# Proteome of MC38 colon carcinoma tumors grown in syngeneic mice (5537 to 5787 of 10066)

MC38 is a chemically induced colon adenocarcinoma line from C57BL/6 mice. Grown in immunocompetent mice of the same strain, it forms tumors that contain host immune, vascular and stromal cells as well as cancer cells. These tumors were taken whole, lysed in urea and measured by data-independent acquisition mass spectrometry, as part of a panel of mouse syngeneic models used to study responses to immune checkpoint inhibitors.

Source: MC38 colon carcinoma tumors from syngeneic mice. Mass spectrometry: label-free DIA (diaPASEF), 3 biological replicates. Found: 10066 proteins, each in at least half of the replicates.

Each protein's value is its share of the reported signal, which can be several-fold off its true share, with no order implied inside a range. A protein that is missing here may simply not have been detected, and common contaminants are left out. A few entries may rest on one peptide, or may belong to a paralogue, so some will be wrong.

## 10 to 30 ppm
- Abraxas1 (BRCA1-A complex subunit Abraxas 1) [Q8BPZ8]
- Acss2 (Acetyl-coenzyme A synthetase, cytoplasmic) [Q9QXG4]
- Adarb1 (Double-stranded RNA-specific editase 1) [Q91ZS8]
- Adgre5 (Adhesion G protein-coupled receptor E5) [Q9Z0M6]
- Adss1 (Adenylosuccinate synthetase isozyme 1) [P28650]
- Agrn (Agrin) [A2ASQ1]
- Akap9 (A-kinase anchor protein 9) [Q70FJ1]
- Akirin1 (Akirin-1) [Q99LF1]
- Als2 (Alsin) [Q920R0]
- Anapc10 (Anaphase-promoting complex subunit 10) [Q8K2H6]
- Angptl6 (Angiopoietin-related protein 6) [Q8R0Z6]
- Ankh (Mineralization regulator ANKH) [Q9JHZ2]
- Ankib1 (Ankyrin repeat and IBR domain-containing protein 1) [Q6ZPS6]
- Ankrd10 (Ankyrin repeat domain-containing protein 10) [Q99LW0]
- Ankrd44 (Serine/threonine-protein phosphatase 6 regulatory ankyrin repeat subunit B) [B2RXR6]
- Ap4m1 (AP-4 complex subunit mu-1) [Q9JKC7]
- Ap4s1 (AP-4 complex subunit sigma-1) [Q9WVL1]
- Arhgef28 (Rho guanine nucleotide exchange factor 28) [P97433]
- Arid2 (AT-rich interactive domain-containing protein 2) [E9Q7E2]
- Ark2n (Protein ARK2N) [Q8BH50]
- Arpc1a (Actin-related protein 2/3 complex subunit 1A) [Q9R0Q6]
- Atp1b1 (Sodium/potassium-transporting ATPase subunit beta-1) [P14094]
- Atp5mc2 (ATP synthase F(0) complex subunit C2, mitochondrial) [P56383]
- Atrn (Attractin) [Q9WU60]
- B4galt7 (Beta-1,4-galactosyltransferase 7) [Q8R087]
- Bbln (Bublin coiled-coil protein) [P58686]
- Bcl2l1 (Bcl-2-like protein 1) [Q64373]
- Bltp3b (Bridge-like lipid transfer protein family member 3B) [A2RSJ4]
- Brd3 (Bromodomain-containing protein 3) [Q8K2F0]
- Brd8 (Bromodomain-containing protein 8) [Q8R3B7]
- C1galt1c1 (C1GALT1-specific chaperone 1) [Q9JMG2]
- C3ar1 (C3a anaphylatoxin chemotactic receptor) [O09047]
- Cacna2d1 (Voltage-dependent calcium channel subunit alpha-2/delta-1) [O08532]
- Ccdc102a (Coiled-coil domain-containing protein 102A) [Q3TMW1]
- Ccnl1 (Cyclin-L1) [Q52KE7]
- Cd109 (CD109 antigen) [Q8R422]
- Cd300a (CMRF35-like molecule 8) [Q6SJQ0]
- Cd300ld3 (CMRF35-like molecule 3) [Q6SJQ5]
- Cd40 (Tumor necrosis factor receptor superfamily member 5) [P27512]
- Cdc27 (Cell division cycle protein 27 homolog) [A2A6Q5]
- Cdc37l1 (Hsp90 co-chaperone Cdc37-like 1) [Q9CZP7]
- Cdh5 (Cadherin-5) [P55284]
- Clec6a (C-type lectin domain family 6 member A) [Q9JKF4]
- Cnep1r1 (Nuclear envelope phosphatase-regulatory subunit 1) [Q3UJ81]
- Cpe (Carboxypeptidase E) [Q00493]
- Cryab (Alpha-crystallin B chain) [P23927]
- Ctif (CBP80/20-dependent translation initiation factor) [Q6PEE2]
- Cyp4v2 (Cytochrome P450 4V2) [Q9DBW0]
- Cyria (CYFIP-related Rac1 interactor A) [Q8BHZ0]
- Deptor (DEP domain-containing mTOR-interacting protein) [Q570Y9]
- Dhtkd1 (2-oxoadipate dehydrogenase complex component E1) [A2ATU0]
- Dnajc15 (DnaJ homolog subfamily C member 15) [Q78YY6]
- Dnmt3a (DNA (cytosine-5)-methyltransferase 3A) [O88508]
- Dnttip2 (Deoxynucleotidyltransferase terminal-interacting protein 2) [Q8R2M2]
- Dock9 (Dedicator of cytokinesis protein 9) [Q8BIK4]
- Dok2 (Docking protein 2) [O70469]
- Dusp12 (Dual specificity protein phosphatase 12) [Q9D0T2]
- Dync2li1 (Cytoplasmic dynein 2 light intermediate chain 1) [Q8K0T2]
- Egfr (Epidermal growth factor receptor) [Q01279]
- Elane (Neutrophil elastase) [Q3UP87]
- Endog (Endonuclease G, mitochondrial) [O08600]
- Endov (Endonuclease V) [Q8C9A2]
- Entpd3 (Ectonucleoside triphosphate diphosphohydrolase 3) [Q8BFW6]
- Ep300 (Histone acetyltransferase p300) [B2RWS6]
- Ercc4 (DNA repair endonuclease XPF) [Q9QZD4]
- Etnk1 (Ethanolamine kinase 1) [Q9D4V0]
- Exosc5 (Exosome complex component RRP46) [Q9CRA8]
- Fam136a (Protein FAM136A) [Q9CR98]
- Fam185a (Protein FAM185A) [Q7TPD2]
- Fbxo28 (F-box only protein 28) [Q8BIG4]
- Fes (Tyrosine-protein kinase Fes/Fps) [P16879]
- Frk (Tyrosine-protein kinase FRK) [Q922K9]
- Fut11 (GDP-fucose protein O-fucosyltransferase 4) [Q8BHC9]
- Fxn (Frataxin, mitochondrial) [O35943]
- Garnl3 (GTPase-activating Rap/Ran-GAP domain-like protein 3) [Q3V0G7]
- Gfod1 (Glucose-fructose oxidoreductase domain-containing protein 1) [Q3UHD2]
- Gga3 (ADP-ribosylation factor-binding protein GGA3) [Q8BMI3]
- Glrx2 (Glutaredoxin-2, mitochondrial) [Q923X4]
- Gls2 (Glutaminase liver isoform, mitochondrial) [Q571F8]
- Golga1 (Golgin subfamily A member 1) [Q9CW79]
- Gprc5b (G-protein coupled receptor family C group 5 member B) [Q923Z0]
- Grk6 (G protein-coupled receptor kinase 6) [O70293]
- Gtf2h3 (General transcription factor IIH subunit 3) [Q8VD76]
- Hpgds (Hematopoietic prostaglandin D synthase) [Q9JHF7]
- Hus1 (Checkpoint protein HUS1) [Q8BQY8]
- Ifih1 (Interferon-induced helicase C domain-containing protein 1) [Q8R5F7]
- Ifit2 (Interferon-induced protein with tetratricopeptide repeats 2) [Q64112]
- Ifngr1 (Interferon gamma receptor 1) [P15261]
- Ikzf1 (DNA-binding protein Ikaros) [Q03267]
- Inhca (Inhibitor of carbonic anhydrase) [Q9DBD0]
- Inpp5f (Phosphatidylinositide phosphatase SAC2) [Q8CDA1]
- Jund (Transcription factor JunD) [P15066]
- Kif23 (Kinesin-like protein KIF23) [E9Q5G3]
- Kif4 (Chromosome-associated kinesin KIF4) [P33174]
- Kifap3 (Kinesin-associated protein 3) [P70188]
- Kifbp (KIF-binding protein) [Q6ZPU9]
- Klra2 (Killer cell lectin-like receptor 2) [Q60660]
- Lcn2 (Neutrophil gelatinase-associated lipocalin) [P11672]
- Lias (Lipoyl synthase, mitochondrial) [Q99M04]
- Lsm10 (U7 snRNA-associated Sm-like protein LSm10) [Q8QZX5]
- Ltbp4 (Latent-transforming growth factor beta-binding protein 4) [Q8K4G1]
- Ly9 (T-lymphocyte surface antigen Ly-9) [Q01965]
- Manea (Glycoprotein endo-alpha-1,2-mannosidase) [Q6NXH2]
- Map2k7 (Dual specificity mitogen-activated protein kinase kinase 7) [Q8CE90]
- Mcee (Methylmalonyl-CoA epimerase, mitochondrial) [Q9D1I5]
- Med15 (Mediator of RNA polymerase II transcription subunit 15) [Q924H2]
- Med22 (Mediator of RNA polymerase II transcription subunit 22) [Q62276]
- Mef2a (Myocyte-specific enhancer factor 2A) [Q60929]
- Mettl14 (N(6)-adenosine-methyltransferase non-catalytic subunit METTL14) [Q3UIK4]
- Mettl3 (N(6)-adenosine-methyltransferase catalytic subunit METTL3) [Q8C3P7]
- Mgat4b (Alpha-1,3-mannosyl-glycoprotein 4-beta-N-acetylglucosaminyltransferase B) [Q812F8]
- Mlh1 (DNA mismatch repair protein Mlh1) [Q9JK91]
- Mmrn2 (Multimerin-2) [A6H6E2]
- Mocs2 (Molybdopterin synthase sulfur carrier subunit) [Q9Z224]
- Mon1b (Vacuolar fusion protein MON1 homolog B) [Q8BMQ8]
- Mprip (Myosin phosphatase Rho-interacting protein) [P97434]
- Mrpl33 (Large ribosomal subunit protein bL33m) [Q9CQP0]
- Mterf4 (Transcription termination factor 4, mitochondrial) [Q8BVN4]
- Mthfsd (Methenyltetrahydrofolate synthase domain-containing protein) [Q3URQ7]
- Mtif3 (Translation initiation factor IF-3, mitochondrial) [Q9CZD5]
- Nck2 (Cytoplasmic protein NCK2) [O55033]
- Nckipsd (NCK-interacting protein with SH3 domain) [Q9ESJ4]
- Nde1 (Nuclear distribution protein nudE homolog 1) [Q9CZA6]
- Ngly1 (Peptide-N(4)-(N-acetyl-beta-glucosaminyl)asparagine amidase) [Q9JI78]
- Nhlrc3 (NHL repeat-containing protein 3) [Q8CCH2]
- Nqo1 (NAD(P)H dehydrogenase [quinone] 1) [Q64669]
- Nudt14 (Uridine diphosphate glucose pyrophosphatase NUDT14) [Q9D142]
- Ocrl (Inositol polyphosphate 5-phosphatase OCRL) [Q6NVF0]
- Ogfod1 (Prolyl 3-hydroxylase OGFOD1) [Q3U0K8]
- Ogn (Mimecan) [Q62000]
- Orc1 (Origin recognition complex subunit 1) [Q9Z1N2]
- Otud7a (OTU domain-containing protein 7A) [Q8R554]
- P01648 (Ig kappa chain V-V region HP 91A3)
- P04945 (Ig kappa chain V-VI region NQ2-6.1)
- Pacs1 (Phosphofurin acidic cluster sorting protein 1) [Q8K212]
- Palm3 (Paralemmin-3) [A2TJV2]
- Pars2 (Probable proline--tRNA ligase, mitochondrial) [Q8CFI5]
- Parvg (Gamma-parvin) [Q9ERD8]
- Pbx2 (Pre-B-cell leukemia transcription factor 2) [O35984]
- Pdzd11 (PDZ domain-containing protein 11) [Q9CZG9]
- Pex10 (Peroxisome biogenesis factor 10) [B1AUE5]
- Pex26 (Peroxisome assembly protein 26) [Q8BGI5]
- Phaf1 (Phagosome assembly factor 1) [Q922R1]
- Phf19 (PHD finger protein 19) [Q9CXG9]
- Pigo (GPI ethanolamine phosphate transferase 3, catalytic subunit) [Q9JJI6]
- Pla2g7 (Platelet-activating factor acetylhydrolase) [Q60963]
- Plekha2 (Pleckstrin homology domain-containing family A member 2) [Q9ERS5]
- Pmf1 (Polyamine-modulated factor 1) [Q9CPV5]
- Pomgnt1 (Protein O-linked-mannose beta-1,2-N-acetylglucosaminyltransferase 1) [Q91X88]
- Ppm1f (Protein phosphatase 1F) [Q8CGA0]
- Ppp2r1b (Serine/threonine-protein phosphatase 2A 65 kDa regulatory subunit A beta isoform) [Q7TNP2]
- Prkcb (Protein kinase C beta type) [P68404]
- Prkd3 (Serine/threonine-protein kinase D3) [Q8K1Y2]
- Pus3 (tRNA pseudouridine(38/39) synthase) [Q9JI38]
- Q6PIU9 (Uncharacterized protein FLJ45252 homolog)
- Q9CRC3 (UPF0235 protein C15orf40 homolog)
- R3hcc1 (R3H and coiled-coil domain-containing protein 1) [Q8BSI6]
- Rabl3 (Rab-like protein 3) [Q9D4V7]
- Rangrf (Ran guanine nucleotide release factor) [Q9JIB0]
- Rassf1 (Ras association domain-containing protein 1) [Q99MK9]
- Rbl1 (Retinoblastoma-like protein 1) [Q64701]
- Rbm15b (Putative RNA-binding protein 15B) [Q6PHZ5]
- Rbp4 (Retinol-binding protein 4) [Q00724]
- Retreg1 (Reticulophagy regulator 1) [Q8VE91]
- Rictor (Rapamycin-insensitive companion of mTOR) [Q6QI06]
- Rnasek (Ribonuclease kappa) [Q8K3C0]
- Rnf13 (E3 ubiquitin-protein ligase RNF13) [O54965]
- Rnft1 (E3 ubiquitin-protein ligase RNFT1) [Q9DCN7]
- Rrad (GTP-binding protein RAD) [O88667]
- Rsrc1 (Serine/Arginine-related protein 53) [Q9DBU6]
- Rtn4ip1 (NAD(P)H oxidoreductase RTN4IP1, mitochondrial) [Q924D0]
- Saal1 (Protein SAAL1) [Q9D2C2]
- Samd4a (Protein Smaug homolog 1) [Q8CBY1]
- Sco1 (Protein SCO1 homolog, mitochondrial) [Q5SUC9]
- Sema4c (Semaphorin-4C) [Q64151]
- Serpinb10 (Serpin B10) [Q8K1K6]
- Serping1 (Plasma protease C1 inhibitor) [P97290]
- Setdb1 (Histone-lysine N-methyltransferase SETDB1) [O88974]
- Sfn (14-3-3 protein sigma) [O70456]
- Sft2d2 (Vesicle transport protein SFT2B) [Q8VD57]
- Sh3bgrl2 (SH3 domain-binding glutamic acid-rich-like protein 2) [Q8BG73]
- Shld1 (Shieldin complex subunit 1) [Q9D112]
- Sidt2 (SID1 transmembrane family member 2) [Q8CIF6]
- Slc5a3 (Sodium/myo-inositol cotransporter) [Q9JKZ2]
- Smarcd3 (SWI/SNF-related matrix-associated actin-dependent regulator of chromatin subfamily D member 3) [Q6P9Z1]
- Smg6 (Telomerase-binding protein EST1A) [P61406]
- Snap47 (Synaptosomal-associated protein 47) [Q8R570]
- Snip1 (Smad nuclear-interacting protein 1) [Q8BIZ6]
- Sox9 (Transcription factor SOX-9) [Q04887]
- Sp3 (Transcription factor Sp3) [O70494]
- Specc1 (Cytospin-B) [Q5SXY1]
- Sphk2 (Sphingosine kinase 2) [Q9JIA7]
- Spin4 (Spindlin-4) [Q8K1L2]
- St3gal1 (CMP-N-acetylneuraminate-beta-galactosamide-alpha-2,3-sialyltransferase 1) [P54751]
- Stard13 (StAR-related lipid transfer protein 13) [Q923Q2]
- Stat5a (Signal transducer and activator of transcription 5A) [P42230]
- Stx16 (Syntaxin-16) [Q8BVI5]
- Tafazzin (Tafazzin) [Q91WF0]
- Tanc2 (Protein TANC2) [A2A690]
- Tbcel (Tubulin-specific chaperone cofactor E-like protein) [Q8C5W3]
- Tenm4 (Teneurin-4) [Q3UHK6]
- Thap12 (52 kDa repressor of the inhibitor of the protein kinase) [Q9CUX1]
- Tmc4 (Voltage-gated chloride channel TMC4) [Q7TQ65]
- Tmco6 (Transmembrane and coiled-coil domain-containing protein 6) [Q8BQX5]
- Tmem230 (Transmembrane protein 230) [Q8CIB6]
- Tmem39b (Transmembrane protein 39B) [Q810L4]
- Tmem50b (Transmembrane protein 50B) [Q9D1X9]
- Tmem87b (Transmembrane protein 87B) [Q8BKU8]
- Tnip1 (TNFAIP3-interacting protein 1) [Q9WUU8]
- Tpbg (Trophoblast glycoprotein) [Q9Z0L0]
- Trim3 (Tripartite motif-containing protein 3) [Q9R1R2]
- Trmt1l (tRNA (guanine(27)-N(2))-dimethyltransferase) [A2RSY6]
- Trmu (Mitochondrial tRNA-specific 2-thiouridylase 1) [Q9DAT5]
- Tspan9 (Tetraspanin-9) [Q8BJU2]
- Tssc4 (U5 small nuclear ribonucleoprotein TSSC4) [Q9JHE7]
- Tstd3 (Thiosulfate sulfurtransferase/rhodanese-like domain-containing protein 3) [Q9D0B5]
- Ttc12 (Tetratricopeptide repeat protein 12) [Q8BW49]
- Ttc33 (Tetratricopeptide repeat protein 33) [Q9D6K7]
- Ttc7b (Tetratricopeptide repeat protein 7B) [E9Q6P5]
- Ttk (Dual specificity protein kinase TTK) [P35761]
- Txnrd3 (Thioredoxin reductase 3) [Q99MD6]
- Ube2s (Ubiquitin-conjugating enzyme E2 S) [Q921J4]
- Ubtd2 (Ubiquitin domain-containing protein 2) [Q6PGH0]
- Ung (Uracil-DNA glycosylase) [P97931]
- Uqcc4 (Ubiquinol-cytochrome c reductase complex assembly factor 4) [Q6RUT7]
- Usp33 (Ubiquitin carboxyl-terminal hydrolase 33) [Q8R5K2]
- Usp34 (Ubiquitin carboxyl-terminal hydrolase 34) [Q6ZQ93]
- Vps37a (Vacuolar protein sorting-associated protein 37A) [Q8CHS8]
- Vps72 (Vacuolar protein sorting-associated protein 72 homolog) [Q62481]
- Vps8 (Vacuolar protein sorting-associated protein 8 homolog) [Q0P5W1]
- Vti1a (Vesicle transport through interaction with t-SNAREs homolog 1A) [O89116]
- Xaf1 (XIAP-associated factor 1) [Q5NBU8]
- Yipf1 (Protein YIPF1) [Q91VU1]
- Zftraf1 (Zinc finger TRAF-type-containing protein 1) [P0DW87]
- Zmym2 (Zinc finger MYM-type protein 2) [Q9CU65]
- Znf277 (Zinc finger protein 277) [E9Q6D6]
- Znf593 (Zinc finger protein 593) [Q9DB42]

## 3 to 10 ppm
- Agap3 (Arf-GAP with GTPase, ANK repeat and PH domain-containing protein 3) [Q8VHH5]
- Arfgap3 (ADP-ribosylation factor GTPase-activating protein 3) [Q9D8S3]
- Arhgap22 (Rho GTPase-activating protein 22) [Q8BL80]
- H2-T23 (H-2 class I histocompatibility antigen, D-37 alpha chain) [P06339]
- Hspbap1 (HSPB1-associated protein 1) [Q8BK58]
- Mgat4a (Alpha-1,3-mannosyl-glycoprotein 4-beta-N-acetylglucosaminyltransferase A) [Q812G0]
- Mkrn2 (E3 ubiquitin-protein ligase makorin-2) [Q9ERV1]
- Nme6 (Nucleoside diphosphate kinase 6) [O88425]
- Plcl2 (Inactive phospholipase C-like protein 2) [Q8K394]
- Psmc3ip (Homologous-pairing protein 2 homolog) [O35047]
- Rabepk (Rab9 effector protein with kelch motifs) [Q8VCH5]
- Rtkn (Rhotekin) [Q8C6B2]
- Snx16 (Sorting nexin-16) [Q8C080]
- Sowahc (Ankyrin repeat domain-containing protein SOWAHC) [Q8C0J6]